# Metabolites identified across tissues of the tea plant Camellia sinensis

Extracts from several tissues of the tea plant Camellia sinensis were analysed by liquid chromatography with tandem mass spectrometry, and the tissues are pooled here. Compounds were named by matching their fragment spectra to reference libraries, so the list covers only what the libraries could confidently match, not the full metabolome.

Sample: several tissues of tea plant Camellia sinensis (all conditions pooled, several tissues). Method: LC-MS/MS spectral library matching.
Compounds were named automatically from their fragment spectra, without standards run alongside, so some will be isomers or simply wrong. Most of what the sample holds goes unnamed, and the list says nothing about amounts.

• 2-Isopropylmalic acid
• 4-Guanidinobutanoic acid
• 4-p-Coumaroylquinic acid
• 5'-Methylthioadenosine
• Arginine
• Caffeoylquinic acid
• Choline
• Citric acid
• Dehydroascorbic acid
• Ellagic acid
• Glutamic acid
• Jasmonic acid
• Loliolide
• Malic acid
• Methyl gallate
• N-Acetylphenylalanine
• N6-Succinyladenosine
• N6-Threonylcarbamoyladenosine
• Pantothenic acid
• Phenylalanine
• Phloretin
• Quinic acid
• Vicenin 2

Several matches fit tea's phenolic chemistry: methyl gallate and ellagic acid from the gallate/ellagitannin pathway, quinic acid with its caffeoyl and p-coumaroyl esters, and the flavone C-glycoside vicenin 2. Hallmark tea compounds such as caffeine, theanine and the catechins were not detected among the library matches, which shows how incomplete spectral matching is rather than that they are missing from the plant.